Homo sapiens TGFB2, Transforming growth factor beta-2 proprotein

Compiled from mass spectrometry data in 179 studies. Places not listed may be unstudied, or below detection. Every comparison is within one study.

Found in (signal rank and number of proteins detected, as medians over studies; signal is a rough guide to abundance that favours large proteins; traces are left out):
epiretinal membrane; rank 260 of 1200 (1 study)
vitreous humor; rank 270 of 590 (2 studies, 200 to 350)
aqueous humor; rank 320 of 740 (6 studies, 250 to 390)
QH cells; rank 960 of 3500 (1 study)
cerebrospinal fluid; rank 730 of 1200 (1 study)
iPSC-derived astrocytes (Homo sapiens with JC polyomavirus); rank 1900 of 7600 (1 study)
astrocytes; rank 1600 of 5600 (1 study)
iPSC-derived cardiac cells; rank 2000 of 6800 (1 study)
ARPE-19 cells; rank 2200 of 8300 (1 study)
CFPAC-1 cells; rank 1300 of 2200 (2 studies, 1200 to 1400)
iPSC-derived endothelial cells; rank 2300 of 6700 (1 study)
astrocytes (Homo sapiens with Human immunodeficiency virus 1 with Severe acute respiratory syndrome coronavirus 2); rank 2200 of 5600 (1 study)
astrocytes (Homo sapiens with Severe acute respiratory syndrome coronavirus 2); rank 2200 of 5600 (1 study)
intrahepatic cholangiocarcinoma cell lines; rank 1500 of 2700 (1 study)
cardiac endothelial cells; rank 2900 of 8400 (1 study)
HUVEC; rank 2800 of 6500 (3 studies, 1300 to 4400)
kidney tubular epithelial cells; rank 3300 of 9200 (1 study)
iPSC-derived retinal pigment epithelium; rank 3200 of 7600 (1 study)
U2OS cells; rank 3200 of 7600 (7 studies, 2400 to 6600)
SNU-387 cells; rank 2900 of 6300 (2 studies, 2800 to 3000)
luminal progenitor cells; rank 2800 of 5800 (1 study)
hTERT RPE-1 cells; rank 3200 of 7100 (3 studies, 2500 to 3300)
HMC3 cells; rank 3400 of 8100 (2 studies, 1500 to 5300)
glioblastoma cells; rank 3300 of 7200 (3 studies, 3200 to 3300)
lentoid bodies; rank 3600 of 8700 (1 study)
valve interstitial cells; rank 3400 of 7600 (1 study)
iPSC-derived astrocytes; rank 3300 of 6900 (3 studies, 2000 to 3600)
C-28/I2 cells; rank 2400 of 3800 (1 study)
cerebral organoids; rank 3100 of 6100 (1 study)
Hs 578T cells; rank 2900 of 5500 (1 study)
iPSC-derived myoblasts; rank 3000 of 5700 (1 study)
SNU-423 cells; rank 3200 of 6600 (1 study)
LM2 cells; rank 3500 of 7400 (1 study)
hepatic stellate cells; rank 3200 of 6400 (1 study)
IMR-90 cells; rank 3500 of 7500 (1 study)
MDA-MB-231 cells; rank 3400 of 6600 (9 studies, middle half 3400 to 3800)
KYSE-270 cells; rank 3800 of 8300 (1 study)
iPSC-derived cardiomyocytes; rank 4000 of 8800 (2 studies, 3200 to 4800)
TT cells; rank 3900 of 8100 (1 study)
HPNE cells; rank 3100 of 4900 (1 study)
SCaBER cells; rank 3200 of 5400 (1 study)
SaOS-2 cells; rank 3700 of 7000 (1 study)
Hep3B2.1-7 cells; rank 3700 of 6600 (1 study)
iPSC-derived cardioids; rank 3100 of 4600 (1 study)
embryoid bodies; rank 4300 of 9000 (1 study)
PANC-1 cells; rank 4000 of 7800 (1 study)
prostate cancer organoids; rank 3800 of 7100 (1 study)
OECM-1 cells; rank 3800 of 6700 (1 study)
A549 cells; rank 4200 of 8000 (4 studies, 1500 to 5300)
choroid plexus organoids; rank 3700 of 6300 (1 study)
glioma stem cells; rank 4000 of 7000 (1 study)
DKFZ-BT66 cells; rank 3600 of 5700 (1 study)
midbrain organoids; rank 3800 of 6300 (1 study)
MDA-MB-468 cells; rank 4600 of 8800 (2 studies, 3900 to 5200)
retinal pigment epithelium; rank 4200 of 7100 (1 study)
anterior lens capsule; rank 3700 of 5500 (1 study)
SU.86.86 cells; rank 4500 of 7900 (1 study)
iPSC-derived midbrain progenitor cells; rank 4100 of 6700 (1 study)
bone marrow mesenchymal stromal cells; rank 4000 of 5800 (1 study)
cardiac organoids; rank 4200 of 6600 (1 study)
OVCAR-3 cells; rank 5000 of 8700 (2 studies, 4700 to 5300)
blood outgrowth endothelial cells; rank 5000 of 8300 (1 study)
giant cell tumor of bone cells; rank 4600 of 7000 (1 study)
mesenchymal stem cells; rank 4700 of 7200 (2 studies, 4300 to 5200)
N/TERT-1 keratinocytes; rank 4700 of 6900 (1 study)
Huh7 cells; rank 5400 of 9100 (2 studies, 4800 to 6000)
cholangiocytes; rank 4900 of 7500 (1 study)
PC-3 cells; rank 5500 of 9000 (1 study)
BT-549 cells; rank 5000 of 7500 (1 study)
HT-1080 cells; rank 5300 of 8200 (1 study)
induced neurons; rank 5300 of 7800 (2 studies, 3700 to 6800)
liver endothelial cells; rank 5600 of 8400 (1 study)
fibroblasts; rank 5300 of 7600 (1 study)
1321N1 cells; rank 6300 of 11000 (1 study)

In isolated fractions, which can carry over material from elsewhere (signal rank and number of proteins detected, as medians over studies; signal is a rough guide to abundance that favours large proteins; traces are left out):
HUVEC, culture medium; rank 120 of 3100 (1 study)
SW1573 cells, culture medium; rank 86 of 970 (1 study)
LN-18 cells, culture medium; rank 76 of 510 (1 study)
MDA-MB-468 cells, culture medium; rank 170 of 2400 (1 study)
PANC-1 cells, culture medium; rank 140 of 1600 (3 studies, 52 to 680)
stem cells from human exfoliated deciduous teeth, culture medium; rank 180 of 2100 (1 study)
keratinocytes, culture medium; rank 140 of 1400 (2 studies, 53 to 240)
MDA-MB-231 cells, culture medium; rank 190 of 2300 (4 studies, 120 to 300)
iPSC-derived astrocytes, culture medium; rank 220 of 3100 (1 study)
H2228 cells, culture medium; rank 170 of 1300 (1 study)
HCC4018 cells, culture medium; rank 190 of 1500 (1 study)
cardiac progenitor cells, extracellular vesicles; rank 170 of 1100 (1 study)
A549 cells, culture medium; rank 300 of 2900 (2 studies, 290 to 320)
iPSC-derived cardiac fibroblast matrix, decellularized extracellular matrix; rank 470 of 5700 (1 study)
dental pulp stem cells, culture medium; rank 310 of 2300 (1 study)
myotubes, culture medium; rank 330 of 2500 (1 study)
HCC4006 cells, culture medium; rank 200 of 850 (1 study)
iPSC-derived cardiomyocytes, culture medium; rank 270 of 1500 (1 study)
H1975 cells, culture medium; rank 180 of 640 (1 study)
nasal epithelial cells, mucus; rank 450 of 4000 (1 study)
mesenchymal stromal cells, extracellular vesicles; rank 350 of 2200 (1 study)
HCC4011 cells, culture medium; rank 220 of 850 (1 study)
LN-308 cells, culture medium; rank 250 of 1100 (1 study)
MCF-7 cells, extracellular vesicles; rank 420 of 2100 (1 study)
HBEC34-KT cells, culture medium; rank 690 of 5000 (1 study)
pancreatic ductal adenocarcinoma cells, secretome; rank 540 of 3100 (1 study)
SUIT-2 cells, culture medium; rank 420 of 1900 (1 study)
glioblastoma cells, culture medium; rank 570 of 2400 (1 study)
bone marrow mesenchymal stromal cells, culture medium; rank 540 of 1900 (1 study)
lung cancer cell lines, culture medium; rank 870 of 4100 (1 study)
HNSCC cell lines, culture medium; rank 770 of 3000 (1 study)
bronchial epithelial cells, mucus; rank 920 of 4000 (1 study)
colorectal cancer cell lines, culture medium; rank 940 of 4100 (1 study)
SW480 cells, culture medium; rank 1200 of 5100 (1 study)
ASC52telo cells, extracellular vesicles; rank 1100 of 3700 (1 study)

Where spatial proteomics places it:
nucleus (UniProt gives secreted and extracellular space); NCI-H1975 cells, NCI-H2009 cells, NCI-H727 cells
endoplasmic reticulum (UniProt gives secreted and extracellular space); A549 cells

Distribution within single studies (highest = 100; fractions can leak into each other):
biliary tract cancer cell lines 100, kidney cancer cell lines 24, central nervous system cancer cell lines 23, bone cancer cell lines 19, down to skin cancer cell lines 5
HCC1954 cells 100, HCC1187 cells 43, HCC70 cells 37, HCC1937 cells 34, down to LCC2 cells 21
SUM149PT cells 100, HCC1143 cells 59, HCC38 cells 43, MDA-MB-157 cells 37, down to MCF7 cells 15
MDA-MB-468 cells 100, MDA-MB-231 cells 72, HCC2157 cells 66, HCC1599 cells 41, down to SUM185PE cells 21
embryoid bodies 100, foreskin fibroblasts 31, embryonic stem cells 30
TT cells 100, KYSE-270 cells 85, SU.86.86 cells 59, COR-L24 cells 12
iPSC-derived endothelial cells 100
RPE1 cells 100, U2OS cells 50, HCT116 cells 5, HEK293T cells 5
SNU-182 cells 100, PH5CH hepatocytes 94, SNU-387 cells 91, Hep3B cells 15, down to Huh7 cells 4
U2OS cells 100, GAMG cells 14, A549 cells 14, RKO cells 11, down to K562 cells 3
SNU-182 cells 100, PH5CH cells 94, SNU-387 cells 90, PH5CM-LTb1 cells 75, down to Huh7 cells 4
fractions of MDA-MB-231 cells: motile vesicles 100, small extracellular vesicles 79, large extracellular vesicles 57, blebbisomes 43

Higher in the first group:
migrasomes purified from human 786-O renal carcinoma cells | ITM2B knockdown vs control | 1.7× (n=3)
human A431 epidermoid carcinoma cells | gefitinib (24 h) vs untreated, both with control siRNA | 1.4× (n=3)
human A431 epidermoid carcinoma cells | gefitinib (48 h) vs untreated, both with control siRNA | 1.9× (n=3)
human A431 epidermoid carcinoma cells | gefitinib (48 h) vs untreated, both with BCL6 siRNA | 1.5× (n=3)
human A549 lung adenocarcinoma cells | bleomycin (60 ug/mL, 72 h) vs DMSO control | 2.5× (n=5)
human A549 lung carcinoma cells | cisplatin vs dimethylformamide vehicle | 1.7× (n=5)
extracellular vesicles isolated from human amniotic fluid | term vs second trimester gestation | 3.6× (n=6)
differentiated polarized monolayers of human ARPE-19 cells | LPS (24 h) vs untreated | 1.7× (n=3)
concentrated conditioned medium of human bone marrow-derived multipotent stromal cells cultured in serum-free medium | CHIR99021 vs untreated | 2.3× (n=4)
primary normal human bronchial epithelial cells (NHBE) grown in culture | SARS-CoV-2 infection vs mock, both vehicle-treated | 1.7× (n=6)
human Calu-3 lung adenocarcinoma cells | ancestral SARS-CoV-2 (7 days) vs UV-inactivated ancestral virus | 1.3× (n=3)
human Calu-3 lung adenocarcinoma cells | ancestral SARS-CoV-2 (7 days) vs not infected | 1.3× (n=3)
human Calu-3 lung adenocarcinoma cells | alpha variant SARS-CoV-2 (7 days) vs not infected | 1.7× (n=3)
secreted proteins in conditioned medium of cultured human cells | STM METTL3 inhibitor vs DMSO | 1.4× (n=4)
embryoid bodies differentiated from human H9 embryonic stem cells vs human H9 embryonic stem cells | embryoid body differentiation vs undifferentiated stem cells | 3.1× (n=3)
human EW-22 Ewing sarcoma cells with doxycycline-inducible EWSR1-FLI1 shRNA | doxycycline-induced EWSR1-FLI1 knockdown vs untreated | 1.7× (n=3)
human HCT116 colorectal cancer cells | BRG1 knockout after 8 months vs early time point | 3.6× (n=2)
human hTERT RPE-1 retinal pigment epithelial cells | ionizing radiation-induced senescence vs proliferating cells | 2.5× (n=4)
human Huh7 hepatoma cells | 10 mM FAC with copper vs untreated | 1.7× (n=4)
proliferative early-passage human IMR90 lung fibroblasts | DMAG-17 (3 days) vs untreated | 3.6× (n=3)
proliferative early-passage human IMR90 lung fibroblasts | serum starvation (0.01% FBS, 1 day) vs complete medium | 2× (n=3)
human IMR90 lung fibroblasts | replicative senescent vs proliferative cells | 1.5× (n=4)
human IMR90 lung fibroblasts | replicative senescence vs proliferative cells | 1.5× (n=4)
human IMR90 lung fibroblasts | replicative senescence vs proliferative | 2.2× (n=4)
human IMR90 lung fibroblasts | replicative senescence vs proliferative, both treated with 8 uM Bortezomib for 4 h | 2× (n=4)
induced hepatocytes differentiated from human iPSCs in culture vs human induced pluripotent stem cells | induced hepatocytes vs iPSCs, both control | quantified only in iHep control (n=5)
H9 human embryonic stem cells differentiating into induced neurons by NGN2 induction | day 1 vs day 0 of neuronal differentiation | 2.8× (n=2)
H9 human embryonic stem cells differentiating into induced neurons by NGN2 induction | day 2 vs day 0 of neuronal differentiation | 5.4× (n=2)
H9 human embryonic stem cells differentiating into induced neurons by NGN2 induction | day 4 vs day 0 of neuronal differentiation | 30× (n=2)
H9 human embryonic stem cells differentiating into induced neurons by NGN2 induction | day 6 vs day 0 of neuronal differentiation | 49× (n=2); this study has 3 more such comparisons
human H9 embryonic stem cell-derived induced neurons at day 20 of differentiation | ATG12 knockout vs wild type | 1.5× (n=4)
decellularized extracellular matrix deposited by iPSC-derived cardiac fibroblasts | pro-fibrotic conditions (no bFGF, higher seeding density) vs control (bFGF) | 5.6× (n=3)
human iPSC-derived endothelial cells vs human induced pluripotent stem cells | iPSC-derived endothelial cells (day 21) vs undifferentiated iPSCs | quantified only in iEC (n=3)
human Ff-I01 iPSCs differentiated into hepatocyte-like cells in 2D culture | day 7 of differentiation vs day 0 iPSCs | 4.1× (n=3)
human Ff-I01 iPSCs differentiated into hepatocyte-like cells in 2D culture | day 9 of differentiation vs day 0 iPSCs | 14× (n=3)
human Ff-I01 iPSCs differentiated into hepatocyte-like cells in 2D culture | day 11 of differentiation vs day 0 iPSCs | 20× (n=3)
human Ff-I01 iPSCs differentiated into hepatocyte-like cells in 2D culture | day 13 of differentiation vs day 0 iPSCs | 4.4× (n=3)
human Ff-I01 iPSCs differentiated into hepatocyte-like cells in 2D culture | day 17 of differentiation vs day 0 iPSCs | 3.3× (n=2)
human LX2 hepatic stellate cells | TGFb vs serum-free medium alone | 2× (n=3)
human LX-2 hepatic stellate cell line lysates | TGF-β1 vs untreated | 3.8× (n=6)
conditioned medium of human LX-2 hepatic stellate cell line | TGF-β1 vs untreated | 3.4× (n=4)
human MCF7 breast cancer cells | tamoxifen-resistant (TAMR) vs parental, both serum-starved and unstimulated | quantified only in TAMR 0 min (n=3)
human MCF7 breast cancer cells | tamoxifen-resistant (TAMR) cells with 4-hydroxytamoxifen vs parental cells in normal medium | 24× (n=3)
human MDA-MB-231 breast cancer cells | palbociclib (7 days) vs DMSO, in serum-containing medium | 2.9× (n=2)
human MDA-MB-231 breast cancer cells | palbociclib (7 days) vs DMSO, serum-free medium for the last 24 h | 2.7× (n=3)
serum-free culture medium of human MDA-MB-231 breast cancer cells | palbociclib (7 days) vs DMSO | 2.5× (n=3)
human MDA-MB-231 breast cancer cells | Melbourne Medium vs conventional DMEM, both in 2D culture | 1.8× (n=4)
conditioned medium of immortalized Duchenne muscular dystrophy human myotubes | TGFb1 (20 ng/ml, 5 h) vs untreated, both with control siRNA | 2.4× (n=3)
human PANC-1 pancreatic cancer cells | RMC-7977 (24 h) vs DMSO | 1.6× (n=3)
human PANC-1 pancreatic cancer cells | RMC-7977 (168 h) vs DMSO | 3.2× (n=3)
human PC-3 prostate cancer cells | long-term zinc treatment vs untreated | 5.6× (n=3)
human ReNcell neural stem cells differentiated into neurons | day 3 vs day 0 of neuronal induction, 2D culture | 4.7× (n=2)
human ReNcell neural stem cells differentiated into neurons | day 8 vs day 0 of neuronal induction, 2D culture | 6.6× (n=2)
human ReNcell neural stem cells differentiated into neurons | day 18 vs day 0 of neuronal induction, 2D culture | 7.1× (n=2)
human ReNcell neural stem cells differentiated into neurons | day 3 vs day 0 of neuronal induction, 3D culture | 6.8× (n=2); this study has 2 more such comparisons
intact dorsal forebrain-enriched telencephalic organoids grown from human H9 embryonic stem cells | day 90 vs day 60 | 1.5× (n=3)
human UM-Chor1 chordoma cells expressing Cas9 | TBXT-inhibiting DARPin D4 vs control DARPin E3_5, both with non-targeting sgRNA | 3.7× (n=3)
human UM-Chor1 chordoma cells expressing Cas9 | TBXT-inhibiting DARPin D4 vs control DARPin E3_5, both with IGFBP3 knockout | 2.2× (n=3)
human WI-38 fibroblast cells | aging vs control | 3×

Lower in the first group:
human A549 cells | influenza A virus infection (18 h) vs mock | 3× (n=3)
primary human brain astrocytes cultured from healthy cortical tissue | SARS-CoV-2 infection vs mock | 1.5× (n=3)
primary human brain astrocytes cultured from healthy cortical tissue | HIV-1 and SARS-CoV-2 co-infection vs mock | 1.6× (n=3)
human pluripotent stem cell-derived cardiac organoids | directed maturation protocol vs serum-free protocol | 1.7× (n=4)
cultured human cells (FamC set) | Torin plus CK2 inhibitor vs Torin alone | 1.4× (n=4)
cultured human cells (FamC set) | Torin plus ATR inhibitor vs Torin alone | 1.8× (n=4)
serum-free conditioned medium (secretome) of human DLD1 colorectal cancer cells | TXNIP knockout vs non-targeting control | 1.9× (n=3)
patient-derived GNS166 glioma stem cells cultured as adherent neural stem cell cultures | 5 µM FRB56 vs untreated | 2.1× (n=4)
human HCC827 lung adenocarcinoma cells | gefitinib-resistant HCC827/GR vs parental HCC827 | 11× (n=3)
human HMC3 microglial cells | narciclasine (24 h) vs DMSO | 1.7× (n=3)
human HMC3 microglial cells | Torin2 (24 h) vs DMSO | 2.5× (n=3)
human HT-1080 cells | NCGC-6782 (1 µM, 24 h) vs DMSO | 2.3× (n=4)
human hTERT-RPE-1 cells synchronised with palbociclib | 10 h (G2) vs 0 h after release from palbociclib arrest | 1.8× (n=2)
secretome (conditioned medium) of human Huh-7 cells | 5 uM alpha-amanitin (24 h) vs DMSO control | 2.9× (n=2)
immortalized human KM155C25 skeletal muscle satellite cells | differentiation day 1 (24 h) vs proliferating myoblasts (day -1) | 1.7× (n=3)
immortalized human KM155C25 skeletal muscle satellite cells | differentiation day 2 (48 h) vs proliferating myoblasts (day -1) | 1.6× (n=3)
immortalized human KM155C25 skeletal muscle satellite cells | differentiation day 3 (72 h) vs proliferating myoblasts (day -1) | 1.4× (n=3)
human LX2 hepatic stellate cells | A-83-01 vs no inhibitor, both with TGFb | 2.3× (n=3)
human MCF7 breast cancer cells | STARD7 shRNA knockdown vs control shRNA | quantified only in control (n=3)
human MCF-7 breast cancer cells | 3T3-L1A-derived extracellular vesicles (2 µg/ml, 48 h) vs untreated | 2× (n=9)
human MDA-MB-231 triple-negative breast cancer cells | TR-57 (150 nM, 48 h) vs DMSO vehicle | 2.3× (n=11)
human MHH-ES-1 Ewing sarcoma cells with doxycycline-inducible EWSR1-FLI1 shRNA | doxycycline-induced EWSR1-FLI1 knockdown vs untreated | 8.2× (n=3)
human NCI-H660 cells | compound T (48 h) vs DMSO | 2.1× (n=3)
human induced pluripotent stem cell-derived retinal pigment epithelium monolayers | 48 h after enzymatic dissociation vs undissociated monolayer | 1.9× (n=3)
human RPE1 cells arrested in G1 with palbociclib | enlarged cells vs contact-inhibited cells, both in palbociclib for 6 days | 1.5× (n=3)
in vitro differentiated human SGBS adipocytes | 10 µM TBBPS vs DMSO (4 days) | quantified only in DMSO 4 days (n=4)
human SH-SY5Y neuroblastoma cells | differentiation for 10 days vs undifferentiated, wild type | 2.9× (n=3)
human SUM159 breast cancer cells | MZ1-resistant vs parental | 4.1× (n=4)
human U251 glioblastoma cells under continuous temozolomide treatment | temozolomide for 3 days vs untreated | 2.2× (n=5)
human U251 glioblastoma cells under continuous temozolomide treatment | temozolomide for 6 days vs untreated | 2.4× (n=5)
human U251 glioblastoma cells under continuous temozolomide treatment | temozolomide for 10 days vs untreated | 2× (n=5)
human U251 glioblastoma cells under continuous temozolomide treatment | temozolomide for 13 days vs untreated | 1.5× (n=5)
human U2OS cells | EL133 vs DMSO | 1.6× (n=4)

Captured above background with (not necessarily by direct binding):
anti-HA pull-downs from human A549 cells expressing HA-tagged viral proteins | HA-SARS-CoV-2 ORF8 pull-down vs control pull-down | quantified only in SARS2 ORF8 (n=4)
streptavidin pull-downs of biotinylated proteins from human ARPE-19 cells stably expressing BirA* fusions | TMEM98-BirA* pull-down vs BirA* alone | 2.7× (n=3)
StcE E447D mucin pull-downs from human Capan-2 pancreatic cancer cell lysate vs human Capan-2 pancreatic cancer cell lysate | StcE E447D pull-down vs unenriched lysate | 25× (n=3)
human cerebrospinal fluid peptides in the flow-through of mixed-mode anion exchange glycopeptide enrichment | nanoparticle set A enrichment vs no nanoparticles | 9.3× (n=2)

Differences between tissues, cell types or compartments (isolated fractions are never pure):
Homo sapiens cardiac progenitor cells extracellular vesicles | P1 subpopulation vs unfractionated bulk sEVs | 3× lower (n=4)
Homo sapiens cardiac progenitor cells extracellular vesicles | P2 subpopulation vs unfractionated bulk sEVs | 1.9× lower (n=4)
Homo sapiens | HLE cells vs PH5CH hepatocytes | 7.1× lower (n=3)